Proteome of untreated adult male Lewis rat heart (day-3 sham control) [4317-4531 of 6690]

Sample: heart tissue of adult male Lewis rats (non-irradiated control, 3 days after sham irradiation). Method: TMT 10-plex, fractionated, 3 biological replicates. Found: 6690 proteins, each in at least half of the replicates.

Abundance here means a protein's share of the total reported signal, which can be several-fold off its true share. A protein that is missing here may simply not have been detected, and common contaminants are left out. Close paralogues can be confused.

rank	gene	name	amount (ppm)
4317	Mrps18c	Mitochondrial ribosomal protein S18C	19
4318	Scaf8	Protein SCAF8	19
4319	Syn2	Synapsin-2	19
4320	Dis3	DIS3 homolog, exosome endoribonuclease and 3'-5' exoribonuclease	19
4321	Igdcc4	Immunoglobulin superfamily, DCC subclass, member 4	19
4322	Zmynd8	Spinous and karyoplasmic protein	19
4323	Ash2l	ASH2-like histone lysine methyltransferase complex subunit	19
4324	Kdsr	3-ketodihydrosphingosine reductase	19
4325	Nhsl1	NHS-like 1	19
4326	Mbd2	Mbd2 protein	19
4327	A0A1L1WKF1	Eukaryotic translation initiation factor 2B	19
4328	Fbxw11	F-box and WD repeat domain-containing 11	19
4329	Akt1s1	AKT1 substrate 1	19
4330	Unc119b	Similar to Unc-119 protein homolog (Retinal protein 4) (RRG4) (Predicted), isoform CRA_a	19
4331	Renbp	N-acylglucosamine 2-epimerase	19
4332	Ptpn21	Tyrosine-protein phosphatase non-receptor type 21	19
4333	Wrnip1	ATPase WRNIP1	19
4334	Morf4l1	Mortality factor 4-like protein 1	19
4335	Ccny	Cyclin Y	19
4336	Pdcd2l	Programmed cell death 2-like	19
4337	Lrrc2	Leucine-rich repeat-containing 2	19
4338	Naa30	N(alpha)-acetyltransferase 30, NatC catalytic subunit	19
4339	Sec23b	Sec23 homolog B, coat complex II component	19
4340	Q9EPH3	Putative myosin IIC	18
4341	Irak1	Interleukin-1 receptor-associated kinase 1	18
4342	Ankrd17	Ankyrin repeat domain 17	18
4343	Irf2bp1	Interferon regulatory factor 2 binding protein 1 (Predicted)	18
4344	Q99N97	H-caldesmon	18
4345	Tmem234	RCG30879, isoform CRA_b	18
4346	Cep68	Centrosomal protein 68	18
4347	Tmem38b	Trimeric intracellular cation channel type B	18
4348	Lgmn	Legumain	18
4349	Eral1	GTPase Era, mitochondrial	18
4350	Slc33a1	Acetyl-coenzyme A transporter 1	18
4351	Tmem205	RGD1563250 (Predicted), isoform CRA_a	18
4352	Dbh	Dopamine beta-hydroxylase	18
4353	Selenot	Thioredoxin reductase-like selenoprotein T	18
4354	Szrd1	SUZ RNA-binding domain-containing	18
4355	Nkiras2	NFKB inhibitor interacting Ras-like protein 2 (Predicted), isoform CRA_a	18
4356	Sema3b	Semaphorin 3B	18
4357	Mtmr9	Myotubularin-related protein	18
4358	Tbx20	T-box transcription factor TBX20	18
4359	Flt1	Vascular endothelial growth factor receptor 1	18
4360	Vat1l	Vesicle amine transport 1-like	18
4361	Edc3	Enhancer of mRNA-decapping 3	18
4362	Raver1	Ribonucleoprotein PTB-binding 1	18
4363	Farp2	FERM, ARH/RhoGEF and pleckstrin domain protein 2	18
4364	Vps50	Syndetin	18
4365	RGD1563482	RGD1563482 protein	18
4366	Gmfb	Glia maturation factor beta	18
4367	Ergic3	ERGIC and golgi 3	18
4368	Akap7	A-kinase anchor protein 7 isoforms delta and gamma	18
4369	Ogdhl	2-oxoglutarate dehydrogenase-like, mitochondrial	18
4370	Mtmr1	Myotubularin-related protein 1	18
4371	Ppfibp2	PPFIA-binding protein 2	18
4372	Fkbp7	Peptidylprolyl isomerase	18
4373	Nt5dc2	5'-nucleotidase domain-containing protein 2	18
4374	Ncor1	Nuclear receptor corepressor 1	18
4375	Ppl	Periplakin	18
4376	Cbfb	Core-binding factor subunit beta	18
4377	Rexo2	Oligoribonuclease, mitochondrial	18
4378	Rassf3	Ras association (RalGDS/AF-6) domain family 3 (Predicted)	18
4379	Ppil3	Peptidyl-prolyl cis-trans isomerase-like 3	18
4380	Sod3	Extracellular superoxide dismutase [Cu-Zn]	18
4381	Ptbp2	Polypyrimidine tract-binding protein 2	18
4382	Derl1	Derlin	18
4383	Ppp1r9a	Neurabin-1	18
4384	Pcdh1	Protocadherin 1	18
4385	Txndc17	Thioredoxin domain-containing 17	18
4386	Ilkap	Integrin-linked kinase-associated serine/threonine phosphatase 2C	18
4387	Mmp2	72 kDa type IV collagenase	18
4388	Gabarap	Gamma-aminobutyric acid receptor-associated protein	18
4389	Hecw2	HECT, C2 and WW domain-containing E3 ubiquitin protein ligase 2	18
4390	Ptar1	Protein prenyltransferase alpha subunit repeat containing 1, isoform CRA_b	18
4391	Fbxl8	F-box and leucine-rich repeat protein 8	18
4392	Nckap1l	NCK associated protein 1 like (Predicted)	18
4393	Tmem242	Transmembrane protein 242	18
4394	Isy1	Pre-mRNA-splicing factor ISY1 homolog	18
4395	Parp10	Poly [ADP-ribose] polymerase	18
4396	Decr2	Peroxisomal 2,4-dienoyl-CoA reductase [(3E)-enoyl-CoA-producing]	18
4397	Tek	Endothelial-specific receptor tyrosine kinase	18
4398	Bcl2l1	Bcl-2-like protein 1	18
4399	Slc35f5	Solute carrier family 35, member F5	18
4400	Gipc1	PDZ domain-containing protein GIPC1	18
4401	A0A0G2JXG5	Uncharacterized protein	18
4402	Tfb2m	Dimethyladenosine transferase 2, mitochondrial	18
4403	Phf24	PHD finger protein 24	18
4404	Rasa4	RAS p21 protein activator 4	18
4405	Nmnat1	Nicotinamide-nucleotide adenylyltransferase	18
4406	Arl15	ADP-ribosylation factor-like GTPase 15	18
4407	Smpdl3a	Cyclic GMP-AMP phosphodiesterase SMPDL3A	18
4408	Gngt2	Guanine nucleotide-binding protein subunit gamma	18
4409	Adnp	Activity-dependent neuroprotector homeobox protein	18
4410	Pnpla4	Patatin-like phospholipase domain-containing 4	18
4411	Mcf2l	Guanine nucleotide exchange factor DBS	18
4412	Smim8	Similar to RIKEN cDNA 1810030N24 (Predicted), isoform CRA_a	18
4413	Cemip2	Transmembrane protein 2	18
4414	Ap1ar	Adaptor-related protein complex 1-associated regulatory protein	18
4415	Mocs3	Adenylyltransferase and sulfurtransferase MOCS3	17
4416	Vamp5	Vesicle-associated membrane protein 5	17
4417	Clns1a	Chloride channel, nucleotide-sensitive, 1A	17
4418	Nt5m	5',3'-nucleotidase, mitochondrial	17
4419	Gpr108	Protein GPR108	17
4420	Ctc1	CST telomere replication complex component 1	17
4421	Cdc40	Cdc40 protein	17
4422	Dlgap4	Disks large-associated protein 4	17
4423	Lgals8	Galectin	17
4424	Smpd2	Sphingomyelin phosphodiesterase 2	17
4425	Dnlz	DNL-type zinc finger	17
4426	Rbm27	RNA-binding motif protein 27	17
4427	Chchd4	Mitochondrial intermembrane space import and assembly protein 40	17
4428	Lsm4	LSM4 homolog, U6 small nuclear RNA and mRNA degradation-associated	17
4429	Enpp4	Ectonucleotide pyrophosphatase/phosphodiesterase 4	17
4430	Abhd6	Monoacylglycerol lipase ABHD6	17
4431	Adpgk	ADP-dependent glucokinase	17
4432	Sfxn4	Sideroflexin 4	17
4433	Emc6	ER membrane protein complex subunit 6	17
4434	Pex3	Peroxisomal biogenesis factor 3	17
4435	Lsm14b	LSM family member 14B	17
4436	LOC691921	Ubiquinol-cytochrome c reductase complex assembly factor 6	17
4437	Acat2	Acetyl-CoA acetyltransferase, cytosolic	17
4438	Map3k7	Mitogen-activated protein kinase kinase kinase 7	17
4439	Taf5	TAF5 RNA polymerase II, TATA box binding protein (TBP)-associated factor (Predicted)	17
4440	Ifngr1	Interferon-gamma receptor	17
4441	Triap1	TP53 regulated inhibitor of apoptosis 1	17
4442	Ripor1	Rho family-interacting cell polarization regulator 1	17
4443	Ankrd13a	Ankyrin repeat domain 13a	17
4444	Baiap2	BAR/IMD domain-containing adapter protein 2	17
4445	Rae1	mRNA export factor	17
4446	Rer1	Protein RER1	17
4447	Rprd2	Regulation of nuclear pre-mRNA domain-containing 2	17
4448	Hmgn3	High mobility group nucleosome-binding domain-containing protein 3	17
4449	Bcar1	Breast cancer anti-estrogen resistance protein 1	17
4450	Hexim1	Protein HEXIM1	17
4451	Larp4	La ribonucleoprotein 4	17
4452	Parm1	Castration induced prostatic apoptosis-related protein 1	17
4453	Pip4k2a	Phosphatidylinositol 5-phosphate 4-kinase type-2 alpha	17
4454	A0A0G2JUY4	Uncharacterized protein	17
4455	Pkia	cAMP-dependent protein kinase inhibitor alpha	17
4456	Calhm5	Calcium homeostasis modulator protein 5	17
4457	Pde4d	3',5'-cyclic-AMP phosphodiesterase 4D	17
4458	Strip2	Striatin-interacting proteins 2	17
4459	Slc15a4	Solute carrier family 15 member 4	17
4460	RGD1311703	Similar to sid2057p	17
4461	Ep400	E1A binding protein p400, isoform CRA_a	17
4462	Usp8	Ubiquitin specific protease 8 (Predicted)	17
4463	Pf4	Platelet factor 4	17
4464	Nup37	Nucleoporin 37	17
4465	Yipf3	Protein YIPF3	17
4466	Tcf4	Transcription factor 4	17
4467	Dennd6a	DENN domain-containing 6A	17
4468	Cttnbp2nl	CTTNBP2 N-terminal like (Predicted), isoform CRA_a	17
4469	LOC100361907	Cfh protein	17
4470	Avil	Advillin	17
4471	Gclc	Glutamate--cysteine ligase catalytic subunit	17
4472	Klhdc7a	Kelch domain-containing 7A	17
4473	Scrn2	Secernin-2	17
4474	Tm9sf1	Transmembrane 9 superfamily member 1	17
4475	Me2	Malic enzyme	17
4476	Ggps1	Geranylgeranyl pyrophosphate synthase	17
4477	Amfr	Autocrine motility factor receptor	17
4478	Fip1l1	FIP1-like 1	17
4479	Tmem161b	Transmembrane protein 161B	17
4480	Gpx8	Glutathione peroxidase	17
4481	Spryd7	SPRY domain-containing protein 7	17
4482	Nmral1	NmrA-like family domain-containing protein 1	17
4483	Slc25a30	Kidney mitochondrial carrier protein 1	17
4484	Men1	Menin	17
4485	Rbm4	RCG48334, isoform CRA_b	17
4486	Sumo1	Small ubiquitin-related modifier 1	17
4487	Lsg1	Large subunit GTPase 1 homolog	17
4488	Bloc1s1	Biogenesis of lysosome-related organelles complex 1 subunit 1	17
4489	Esf1	ESF1 homolog	17
4490	Papss1	3'-phosphoadenosine 5'-phosphosulfate synthase 1	17
4491	Trex1	exodeoxyribonuclease III	17
4492	Cpne8	Copine 8	17
4493	A0JPQ7	Uncharacterized protein C19orf47 homolog	17
4494	Commd4	COMM domain containing 4 (Predicted), isoform CRA_c	17
4495	Fkbp11	Peptidylprolyl isomerase	17
4496	Ttc3	E3 ubiquitin-protein ligase TTC3	17
4497	Brix1	Brix domain containing 2, isoform CRA_a	17
4498	Mief1	Mitochondrial dynamics protein MID51	17
4499	P2rx5	P2X purinoceptor 5	17
4500	Raf1	RAF proto-oncogene serine/threonine-protein kinase	17
4501	Erg	ERG, ETS transcription factor	17
4502	Gnpda2	Glucosamine-6-phosphate isomerase	17
4503	Reep3	Receptor expression-enhancing protein	17
4504	Sec61a1	Protein transport protein Sec61 subunit alpha isoform 1	17
4505	Laptm4a	Lysosomal-associated transmembrane protein 4A	17
4506	Rbp1	Retinol-binding protein 1	17
4507	Wdr77	Methylosome protein WDR77	17
4508	Psmf1	Proteasome inhibitor PI31 subunit	17
4509	Trmt112	Similar to RIKEN cDNA 0610038D11 (Predicted), isoform CRA_b	16
4510	Rab23	RAB23, member RAS oncogene family	16
4511	Cers2	Ceramide synthase 2	16
4512	Fcna	Ficolin (Collagen/fibrinogen domain containing) 1	16
4513	Mcrip2	MAPK-regulated co-repressor-interacting protein 2	16
4514	Dnaaf5	Dynein, axonemal, assembly factor 5	16
4515	Soga1	Suppressor of glucose, autophagy-associated 1	16
4516	Snx3	Sorting nexin-3	16
4517	Cnot9	CCR4-NOT transcription complex subunit 9	16
4518	Pex26	Peroxisomal biogenesis factor 26	16
4519	Dhrs1	Dehydrogenase/reductase (SDR family) member 1	16
4520	Rab3d	GTP-binding protein Rab-3D	16
4521	Cfdp1	Craniofacial development protein 1	16
4522	Mnda	Interferon activated gene 204	16
4523	Sdf2l1	Stromal cell-derived factor 2-like 1	16
4524	Ext2	Ext2 protein	16
4525	Exosc2	Exosome component 2	16
4526	Cox11	COX11, cytochrome c oxidase copper chaperone	16
4527	Mmgt1	ER membrane protein complex subunit 5	16
4528	Bmpr2	Receptor protein serine/threonine kinase	16
4529	Rnf181	E3 ubiquitin-protein ligase RNF181	16
4530	Prpf38a	PRP38 pre-mRNA processing factor 38 (Yeast) domain containing A (Predicted), isoform CRA_b	16
4531	Tpcn1	Two pore calcium channel protein 1	16